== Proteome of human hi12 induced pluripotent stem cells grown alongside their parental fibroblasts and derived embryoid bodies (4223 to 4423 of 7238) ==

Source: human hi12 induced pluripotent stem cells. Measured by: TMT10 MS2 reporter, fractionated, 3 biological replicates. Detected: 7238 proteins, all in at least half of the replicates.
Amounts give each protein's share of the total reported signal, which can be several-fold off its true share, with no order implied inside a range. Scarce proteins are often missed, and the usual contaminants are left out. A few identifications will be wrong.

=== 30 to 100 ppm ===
Palmitoyl-protein thioesterase ABHD10, mitochondrial (ABHD10) [Q9NUJ1]; Abl interactor 2 (ABI2) [Q9NYB9]; 1-acyl-sn-glycerol-3-phosphate acyltransferase alpha (AGPAT1) [Q99943]; A-kinase anchor protein 7 isoform gamma (AKAP7) [Q9P0M2]; E3 ubiquitin-protein ligase AMFR (AMFR) [Q9UKV5]; Anaphase-promoting complex subunit 2 (ANAPC2) [Q9UJX6]; Methylthioribulose-1-phosphate dehydratase (APIP) [Q96GX9]; ADP-ribosylation factor 5 (ARF5) [P84085].
ADP-ribosylation factor-related protein 1 (ARFRP1) [Q13795]; Rho GTPase-activating protein 11A (ARHGAP11A) [Q6P4F7]; LisH domain-containing protein ARMC9 (ARMC9) [Q7Z3E5]; Autophagy-related protein 101 (ATG101) [Q9BSB4]; Polyamine-transporting ATPase 13A3 (ATP13A3) [Q9H7F0]; ATP synthase F(0) complex subunit C3, mitochondrial (ATP5MC3/ATP5MC1/ATP5MC2) [P48201]; Beta-1,4-galactosyltransferase 4 (B4GALT4) [O60513]; BAG family molecular chaperone regulator 5 (BAG5) [Q9UL15].
B-cell lymphoma/leukemia 10 (BCL10) [O95999]; Mitochondrial chaperone BCS1 (BCS1L) [Q9Y276]; Bridging integrator 3 (BIN3) [Q9NQY0]; UPF0696 protein C11orf68 (C11orf68) [Q9H3H3]; UPF0235 protein C15orf40 (C15orf40) [Q8WUR7]; UPF0489 protein C5orf22 (C5orf22) [Q49AR2]; Core-binding factor subunit beta (CBFB) [Q13951]; E3 ubiquitin-protein ligase Hakai (CBLL1) [Q75N03].
Carbonyl reductase [NADPH] 3 (CBR3) [O75828]; Coiled-coil domain-containing protein 174 (CCDC174) [Q6PII3]; G1/S-specific cyclin-D1 (CCND1) [P24385]; Vacuolar fusion protein CCZ1 homolog (CCZ1/CCZ1B) [P86791]; CDP-diacylglycerol--inositol 3-phosphatidyltransferase (CDIPT) [O14735]; Cyclin-dependent kinase 6 (CDK6) [Q00534]; Centrosomal protein of 192 kDa (CEP192) [Q8TEP8]; Centrosomal protein of 83 kDa (CEP83) [Q9Y592].
Centrin-3 (CETN3) [O15182]; Choline kinase alpha (CHKA) [P35790]; Carbohydrate sulfotransferase 14 (CHST14) [Q8NCH0]; Chromosome transmission fidelity protein 18 homolog (CHTF18) [Q8WVB6]; Carboxymethylenebutenolidase homolog (CMBL) [Q96DG6]; CCR4-NOT transcription complex subunit 8 (CNOT8) [Q9UFF9]; Collagen alpha-2(V) chain (COL5A2) [P05997]; Cytochrome c oxidase copper chaperone (COX17) [Q14061].
Cytochrome c oxidase subunit 7A2-like, mitochondrial (COX7A2L) [O14548]; Quinone oxidoreductase-like protein 1 (CRYZL1) [O95825]; Cystatin-B (CSTB) [P04080]; CBP80/20-dependent translation initiation factor (CTIF) [O43310]; Cytochrome b5 type B (CYB5B) [H3BUX2]; Cytochrome b-245 light chain (CYBA) [P13498]; Dynactin subunit 4 (DCTN4) [Q9UJW0]; D-dopachrome decarboxylase (DDT/DDTL) [P30046].
Protein diaphanous homolog 2 (DIAPH2) [O60879]; DnaJ homolog subfamily B member 4 (DNAJB4) [Q9UDY4]; UDP-N-acetylglucosamine--dolichyl-phosphate N-acetylglucosaminephosphotransferase (DPAGT1) [Q9H3H5]; 2-(3-amino-3-carboxypropyl)histidine synthase subunit 2 (DPH2) [Q9BQC3]; Protein dpy-30 homolog (DPY30) [Q9C005]; Dual specificity protein phosphatase 12 (DUSP12) [Q9UNI6]; E2F-associated phosphoprotein (EAPP) [Q56P03]; ETS-related transcription factor Elf-2 (ELF2) [Q15723].
Endoplasmic reticulum aminopeptidase 1 (ERAP1) [Q9NZ08]; Splicing factor ESS-2 homolog (ESS2) [Q96DF8]; Exonuclease 3'-5' domain-containing protein 2 (EXD2) [Q9NVH0]; Soluble lamin-associated protein of 75 kDa (FAM169A) [Q9Y6X4]; Peptidyl-prolyl cis-trans isomerase FKBP14 (FKBP14) [Q9NWM8]; Ribitol 5-phosphate transferase FKRP (FKRP) [Q9H9S5]; Folliculin (FLCN) [Q8NFG4]; DNA replication complex GINS protein PSF2 (GINS2) [Q9Y248].
Zinc finger protein GLI2 (GLI2) [P10070]; Glycolipid transfer protein (GLTP) [Q9NZD2]; GPN-loop GTPase 1 (GPN1) [Q9HCN4]; Beta-adrenergic receptor kinase 1 (GRK2) [P25098]; Maleylacetoacetate isomerase (GSTZ1) [A0A0A0MR33]; Transcription initiation factor IIA subunit 2 (GTF2A2) [P52657]; General transcription factor 3C polypeptide 2 (GTF3C2) [Q8WUA4]; Translation factor GUF1, mitochondrial (GUF1) [Q8N442].
Homer protein homolog 3 (HOMER3) [Q9NSC5]; GTPase HRas (HRAS) [P01112]; Little elongation complex subunit 2 (ICE2) [Q659A1]; Antiviral innate immune response effector IFIT1 (IFIT1) [P09914]; Integrator complex subunit 12 (INTS12) [Q96CB8]; Junctional adhesion molecule C (JAM3) [Q9BX67]; Jupiter microtubule associated homolog 1 (JPT1) [Q9UK76]; KH domain-containing, RNA-binding, signal transduction-associated protein 3 (KHDRBS3) [O75525].
Dyslexia-associated protein KIAA0319-like protein (KIAA0319L) [Q8IZA0]; Kin of IRRE-like protein 1 (KIRREL1) [Q96J84]; Galectin-3-binding protein (LGALS3BP) [Q08380]; Lysophosphatidylcholine acyltransferase 2 (LPCAT2) [Q7L5N7]; Leucine-rich repeats and immunoglobulin-like domains protein 1 (LRIG1) [Q96JA1]; Low-density lipoprotein receptor-related protein 2 (LRP2) [P98164]; Mitotic spindle assembly checkpoint protein MAD2B (MAD2L2) [Q9UI95]; Microtubule-associated protein RP/EB family member 3 (MAPRE3) [Q9UPY8].
Protein max (MAX) [P61244]; Mitochondrial calcium uniporter regulator 1 (MCUR1) [Q96AQ8]; Midkine (MDK) [P21741]; Methyl-CpG-binding protein 2 (MECP2) [P51608]; Mediator of RNA polymerase II transcription subunit 20 (MED20) [Q9H944]; Mediator of RNA polymerase II transcription subunit 8 (MED8) [Q96G25]; tRNA (guanine-N(7)-)-methyltransferase (METTL1) [Q9UBP6]; Alpha-1,3-mannosyl-glycoprotein 2-beta-N-acetylglucosaminyltransferase (MGAT1) [P26572].
[F-actin]-monooxygenase MICAL3 (MICAL3) [Q7RTP6]; Meiotic nuclear division protein 1 homolog (MND1) [Q9BWT6]; MAGUK p55 subfamily member 2 (MPP2) [Q14168]; Large ribosomal subunit protein mL52 (MRPL52) [Q86TS9]; 5-formyltetrahydrofolate cyclo-ligase (MTHFS) [P49914]; Phosphatidylinositol-3,5-bisphosphate 3-phosphatase MTMR14 (MTMR14) [Q8NCE2]; Mitotic-spindle organizing protein 2B (MZT2B/MZT2A) [Q6NZ67]; N-alpha-acetyltransferase 16, NatA auxiliary subunit (NAA16) [Q6N069].
NADH dehydrogenase [ubiquinone] 1 alpha subcomplex subunit 6 (NDUFA6) [P56556]; NADH dehydrogenase [ubiquinone] 1 alpha subcomplex assembly factor 3 (NDUFAF3) [Q9BU61]; NADH dehydrogenase [ubiquinone] 1 beta subcomplex subunit 11, mitochondrial (NDUFB11) [Q9NX14]; Neogenin (NEO1) [Q92859]; Nucleoside diphosphate kinase homolog 7 (NME7) [Q9Y5B8]; Glycylpeptide N-tetradecanoyltransferase 2 (NMT2) [O60551]; NudC domain-containing protein 2 (NUDCD2) [Q8WVJ2]; Nucleoporin Nup43 (NUP43) [Q8NFH3].
Mitochondrial inner membrane protein OXA1L (OXA1L) [Q15070]; Pantothenate kinase 1 (PANK1) [Q8TE04]; Protein mono-ADP-ribosyltransferase PARP4 (PARP4) [Q9UKK3]; Polycomb group RING finger protein 2 (PCGF2) [P35227]; Geranylgeranyl transferase type-1 subunit beta (PGGT1B) [P53609]; Phosphatase and actin regulator 2 (PHACTR2) [O75167]; Phosphatidylserine decarboxylase proenzyme, mitochondrial (PISD) [Q9UG56]; Pleckstrin homology domain-containing family A member 6 (PLEKHA6) [Q9Y2H5].
DNA-directed RNA polymerase III subunit RPC6 (POLR3F) [Q9H1D9]; Protein phosphatase inhibitor 2 (PPP1R2/PPP1R2B) [P41236]; 5'-AMP-activated protein kinase subunit gamma-1 (PRKAG1) [P54619]; Phosphoserine phosphatase (PSPH) [P78330]; Parathymosin (PTMS) [P20962]; Transcriptional regulator protein Pur-beta (PURB) [Q96QR8]; Pyrroline-5-carboxylate reductase 3 (PYCR3) [Q53H96]; R3H domain-containing protein 1 (R3HDM1) [Q15032].
Ral GTPase-activating protein subunit beta (RALGAPB) [Q86X10]; Ras-specific guanine nucleotide-releasing factor RalGPS2 (RALGPS2) [Q86X27]; Ras association domain-containing protein 3 (RASSF3) [Q86WH2]; RNA binding protein fox-1 homolog (RBFOX2) [B0QYV1]; All-trans-retinol 13,14-reductase (RETSAT) [Q6NUM9]; RNA exonuclease 1 homolog (REXO1) [Q8N1G1]; Antiviral innate immune response receptor RIG-I (RIGI) [O95786]; Receptor-interacting serine/threonine-protein kinase 2 (RIPK2) [O43353].
RPA-interacting protein (RPAIN) [Q86UA6]; Ribosomal protein uL30-like (RPL7L1) [Q6DKI1]; Mitochondrial mRNA pseudouridine synthase RPUSD3 (RPUSD3) [Q6P087]; Protein transport protein Sec24B (SEC24B) [O95487]; Semaphorin-4C (SEMA4C) [Q9C0C4]; Septin-8 (SEPTIN8) [Q92599]; Small EDRK-rich factor 1 (SERF1A) [O75920]; Leukocyte elastase inhibitor (SERPINB1) [P30740].
Splicing factor 3B subunit 4 (SF3B4) [Q15427]; Natural resistance-associated macrophage protein 2 (SLC11A2) [P49281]; Adenosine 3'-phospho 5'-phosphosulfate transporter 1 (SLC35B2) [Q8TB61]; Zinc transporter SLC39A7 (SLC39A7) [Q92504]; Guanine nucleotide exchange protein SMCR8 (SMCR8) [Q8TEV9]; Nonsense-mediated mRNA decay factor SMG7 (SMG7) [Q92540]; SNRPN upstream reading frame protein (SNURF) [Q9Y675]; Maspardin (SPG21) [Q9NZD8].
Sepiapterin reductase (SPR) [P35270]; Sterol regulatory element-binding protein 2 (SREBF2) [Q12772]; Starch-binding domain-containing protein 1 (STBD1) [O95210]; STING ER exit protein (STEEP1) [Q9H5V9]; Syntaxin-8 (STX8) [Q9UNK0]; Nesprin-3 (SYNE3) [Q6ZMZ3]; Synemin (SYNM) [O15061]; TAF5-like RNA polymerase II p300/CBP-associated factor-associated factor 65 kDa subunit 5L (TAF5L) [O75529].
Protein TANC1 (TANC1) [Q9C0D5]; Serine/threonine-protein kinase TAO2 (TAOK2) [Q9UL54]; Antigen peptide transporter 1 (TAP1) [Q03518]; TBC1 domain family member 10B (TBC1D10B) [Q4KMP7]; TBC1 domain family member 17 (TBC1D17) [Q9HA65]; Transducin beta-like protein 2 (TBL2) [Q9Y4P3]; Testis-expressed protein 2 (TEX2) [Q8IWB9]; Thrombospondin-2 (THBS2) [P35442].
Fructose-2,6-bisphosphatase TIGAR (TIGAR) [Q9NQ88]; Transmembrane emp24 domain-containing protein 7 (TMED7) [Q9Y3B3]; Voltage-gated monoatomic cation channel TMEM109 (TMEM109) [Q9BVC6]; Cell cycle control protein 50A (TMEM30A) [Q9NV96]; Transmembrane protein 41A (TMEM41A) [Q96HV5]; Tumor necrosis factor receptor superfamily member 10A (TNFRSF10A) [O00220]; Tumor necrosis factor receptor superfamily member 8 (TNFRSF8) [P28908]; TOM1-like protein 2 (TOM1L2) [Q6ZVM7].
DNA topoisomerase 3-beta-1 (TOP3B) [O95985]; EKC/KEOPS complex subunit TPRKB (TPRKB) [Q9Y3C4]; Zinc finger protein RFP (TRIM27) [P14373]; Hamartin (TSC1) [Q92574]; Tetratricopeptide repeat protein 21B (TTC21B) [Q7Z4L5]; Speckle targeted PIP5K1A-regulated poly(A) polymerase (TUT1) [Q9H6E5]; Terminal uridylyltransferase 7 (TUT7) [Q5VYS8]; Ubiquitin-conjugating enzyme E2 D1 (UBE2D1) [P51668].
Ubiquitin-protein ligase E3C (UBE3C) [Q15386]; Ubiquitin-like domain-containing CTD phosphatase 1 (UBLCP1) [Q8WVY7]; UBX domain-containing protein 2A (UBXN2A) [P68543]; E3 ubiquitin-protein ligase UHRF2 (UHRF2) [Q96PU4]; RING finger protein unkempt homolog (UNK) [Q9C0B0]; Regulator of nonsense transcripts 3A (UPF3A) [Q9H1J1]; Protein UXT (UXT) [Q9UBK9]; Valine--tRNA ligase, mitochondrial (VARS2) [Q5ST30].
Vacuolar protein-sorting-associated protein 25 (VPS25) [Q9BRG1]; Vacuolar protein sorting-associated protein 41 homolog (VPS41) [P49754]; Vacuolar protein sorting-associated protein 8 homolog (VPS8) [Q8N3P4]; WW domain-binding protein 4 (WBP4) [O75554]; WD repeat and FYVE domain-containing protein 3 (WDFY3) [Q8IZQ1]; WD repeat-containing protein 53 (WDR53) [Q7Z5U6]; Zinc finger CCHC domain-containing protein 7 (ZCCHC7) [Q8N3Z6]; Zinc finger protein 280C (ZNF280C) [Q8ND82].
Protein zyg-11 homolog B (ZYG11B) [Q9C0D3].